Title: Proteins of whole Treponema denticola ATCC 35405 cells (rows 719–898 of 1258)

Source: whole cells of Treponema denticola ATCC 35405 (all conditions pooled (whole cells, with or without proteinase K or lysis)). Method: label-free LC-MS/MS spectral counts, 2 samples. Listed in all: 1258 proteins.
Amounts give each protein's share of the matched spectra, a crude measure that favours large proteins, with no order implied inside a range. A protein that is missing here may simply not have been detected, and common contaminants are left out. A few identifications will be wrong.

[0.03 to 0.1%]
- cheR, protein-glutamate O-methyltransferase
- clpX, ATP-dependent Clp protease ATP-binding subunit ClpX
- def, Peptide deformylase
- ffh, Signal recognition particle protein
- flgK, Flagellar hook-associated protein 1
- glmS, Glutamate mutase sigma subunit
- grdA, Glycine/sarcosine/betaine reductase complex component A
- hsdM-2, site-specific DNA-methyltransferase (adenine-specific)
- hsdR-2, Type I restriction-modification system, R subunit
- hypB, Hydrogenase accessory protein HypB
- malQ, 4-alpha-glucanotransferase
- map, Methionine aminopeptidase
- mglA, Galactose/methyl galactoside import ATP-binding protein MglA
- mgtE, Magnesium transporter MgtE
- mltG, Endolytic murein transglycosylase
- motB, Flagellar motor rotation protein B
- mtrF, Efflux pump component MtrF
- murF, UDP-N-acetylmuramoyl-tripeptide--D-alanyl-D-alanine ligase
- mutS2, Endonuclease MutS2
- nusG, Transcription termination/antitermination protein NusG
- ptsI, Phosphoenolpyruvate-protein phosphotransferase
- rnz, Ribonuclease Z
- rplS, Large ribosomal subunit protein bL19
- rplT, Large ribosomal subunit protein bL20
- rpmC, Large ribosomal subunit protein uL29
- rpsJ, Small ribosomal subunit protein uS10
- rpsT, Small ribosomal subunit protein bS20
- rsfS, Ribosomal silencing factor RsfS
- selA, L-seryl-tRNA(Sec) selenium transferase
- sufD, FeS assembly protein SufD
- tdeIIIR, type II site-specific deoxyribonuclease
- TDE_0026, TraB family protein
- TDE_0048, Lipoprotein
- TDE_0113, Tpl protein
- TDE_0184, ABC transporter, ATP-binding protein
- TDE_0301, Tetracenomycin polyketide synthesis O-methyltransferase TcmP, putative
- TDE_0354, General stress protein 14
- TDE_0373, ABC transporter, ATP-binding/permease protein
- TDE_0400, Transcriptional regulator, LysR family
- TDE_0411, Adenylate/guanylate cyclase catalytic domain protein
- TDE_0418, Lipoprotein, putative
- TDE_0444, gamma-glutamyl-gamma-aminobutyrate hydrolase
- TDE_0462, Metallo-beta-lactamase family protein
- TDE_0489, Uncharacterized protein
- TDE_0561, Immunity protein 53
- TDE_0581, Transglutaminase-like domain protein
- TDE_0632, Anti-sigma factor antagonist
- TDE_0645, Organic solvent tolerance-like N-terminal domain-containing protein
- TDE_0708, Nitroreductase family protein
- TDE_0804, 3'-phosphate/5'-hydroxy nucleic acid ligase
- TDE_0833, Lipoprotein, putative
- TDE_1073, Oligopeptide/dipeptide ABC transporter, permease protein
- TDE_1121, Histidine kinase/HSP90-like ATPase domain-containing protein
- TDE_1240, PhoH-like protein
- TDE_1285, Flagellar motor switch protein FliG
- TDE_1300, Uncharacterized protein
- TDE_1311, ABC transporter, ATP-binding/permease protein
- TDE_1429, Glycosyl transferase, group 2 family protein
- TDE_1435, CDP-glycerol:poly(Glycerophosphate) glycerophosphotransferase
- TDE_1436, Inner membrane protein
- TDE_1443, RNA methyltransferase, TrmH family, group 3
- TDE_1459, Uncharacterized protein
- TDE_1478, Uncharacterized protein
- TDE_1489, Uncharacterized protein
- TDE_1530, Uncharacterized protein
- TDE_1541, Metallo-beta-lactamase family protein
- TDE_1545, Phosphoribosyl transferase domain protein
- TDE_1546, GH29D-like beta-sandwich domain-containing protein
- TDE_1551, lipoate--protein ligase
- TDE_1586, Uncharacterized protein
- TDE_1726, PolyA polymerase family protein
- TDE_1876, Glycosyl transferase, WecB/TagA/CpsF family
- TDE_1925, Peptidyl-prolyl cis-trans isomerase
- TDE_1957, Uracil-DNA glycosylase-like domain-containing protein
- TDE_1989, Acyltransferase family protein
- TDE_2049, Bacterial extracellular solute-binding proteins, family 5
- TDE_2052, Cysteine desulfurase
- TDE_2132, Putative ABC transporter ATP-binding protein TDE_2132
- TDE_2150, Uncharacterized protein
- TDE_2184, WD40 repeat domain-containing protein
- TDE_2231, Internalin-related protein
- TDE_2271, dITP/XTP pyrophosphatase
- TDE_2285, Outer membrane efflux protein
- TDE_2298, Galactokinase, putative
- TDE_2302, HD domain protein
- TDE_2309, Sigma-54 dependent transcriptional regulator, putative
- TDE_2323, Mechanosensitive ion channel family protein
- TDE_2416, Uncharacterized protein
- TDE_2437, Cyclic nucleotide binding domain protein
- TDE_2498, Metallo-beta-lactamase family protein
- TDE_2519, AAA-ATPase-like domain-containing protein
- TDE_2649, ABC transporter, ATP-binding protein
- TDE_2658, Cobyrinic acid a,c-diamide synthase, putative
- TDE_2775, Lipoprotein, putative
- tgt, Queuine tRNA-ribosyltransferase

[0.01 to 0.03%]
- alr, Alanine racemase
- csrA, Translational regulator CsrA
- dnaB, Replicative DNA helicase
- fleN, Flagellar synthesis regulator FleN
- ftsZ, Cell division protein FtsZ
- hgdC, (R)-hydroxyglutaryl-CoA dehydratase activator
- infC, Translation initiation factor IF-3
- lipA, Lipoyl synthase
- lnt2, Apolipoprotein N-acyltransferase 2
- ltaE, L-threonine aldolase, low-specificity
- nqrD, Ion-translocating oxidoreductase complex subunit E
- purF, Amidophosphoribosyltransferase
- rex, Redox-sensing transcriptional repressor Rex
- rnhA, Ribonuclease H
- rplP, Large ribosomal subunit protein uL16
- rpsP, Small ribosomal subunit protein bS16
- scpA, Segregation and condensation protein A
- sdhA, L-serine dehydratase
- TDE_0016, Replication-associated recombination protein A
- TDE_0065, Lipoprotein
- TDE_0188, Adenosine/AMP deaminase family protein
- TDE_0207, Permease, GntP family
- TDE_0229, ATPase family protein
- TDE_0319, ATPase, AAA family
- TDE_0371, Serine aminopeptidase S33 domain-containing protein
- TDE_0522, Conserved domain protein
- TDE_0536, Uncharacterized protein
- TDE_0554, Uncharacterized protein
- TDE_0679, cysteine desulfurase
- TDE_0726, Aldehyde oxidase and xanthine dehydrogenase family protein
- TDE_0751, Magnesium chelatase, subunit D/I family
- TDE_0796, Histidinol-phosphatase
- TDE_0806, YokE-like PH domain-containing protein
- TDE_0960, NeuB family protein
- TDE_0977, Conserved domain protein
- TDE_0992, 5-formyltetrahydrofolate cyclo-ligase
- TDE_1086, YicC family protein
- TDE_1088, Response regulatory domain-containing protein
- TDE_1191, Lipoprotein
- TDE_1232, Conserved domain protein
- TDE_1234, Capsule assembly Wzi family protein
- TDE_1371, RNB-like family protein
- TDE_1373, HD domain protein
- TDE_1407, HD/PDEase domain-containing protein
- TDE_1419, Glycosyl transferase, group 2 family protein
- TDE_1431, Glycosyl transferase, group 1 family protein
- TDE_1451, Transglutaminase-like domain-containing protein
- TDE_1463, Lipoprotein
- TDE_1529, Uncharacterized protein
- TDE_1615, Conserved domain protein
- TDE_1628, Bacterial Pleckstrin homology domain-containing protein
- TDE_1656, Lipoprotein, putative
- TDE_1689, ABC transporter, ATP-binding protein
- TDE_1711, RelA/SpoT domain protein
- TDE_1730, Glycosyl hydrolase, family 2
- TDE_1875, Uncharacterized protein
- TDE_1930, Uncharacterized protein
- TDE_2076, Lipoprotein
- TDE_2101, Sulfatase-modifying factor enzyme-like domain-containing protein
- TDE_2108, Carboxypeptidase regulatory-like domain-containing protein
- TDE_2174, BAAT/Acyl-CoA thioester hydrolase C-terminal domain-containing protein
- TDE_2189, M23/M37 peptidase domain protein
- TDE_2207, Phosphomevalonate dehydratase large subunit-like domain-containing protein
- TDE_2240, Uncharacterized protein
- TDE_2264, ABC transporter, ATP-binding/permease protein
- TDE_2284, Efflux transporter, RND family, MFP subunit
- TDE_2288, Uncharacterized protein
- TDE_2290, Transcriptional regulator, putative
- TDE_2325, Transporter gate domain protein
- TDE_2353, Flagellar hook-associated protein 3
- TDE_2419, Putative auto-transporter adhesin head GIN domain-containing protein
- TDE_2460, cysteine desulfurase
- TDE_2500, DJ-1 family protein
- TDE_2515, Sulfatase-modifying factor enzyme-like domain-containing protein
- TDE_2542, Antigen, putative
- TDE_2593, Sigma-54-binding protein
- TDE_2607, Outer membrane lipoprotein carrier protein LolA
- TDE_2675, Phosphatidylglycerol lysyltransferase C-terminal domain-containing protein
- TDE_2680, Uncharacterized protein
- TDE_2721, DNA 3'-5' helicase
- TDE_2726, diguanylate cyclase
- TDE_2752, Glutaredoxin domain-containing protein
- TDE_2758, DUF86 domain-containing protein
- TDE_2782, ABC transporter, ATP-binding/permease protein
- trx, Thioredoxin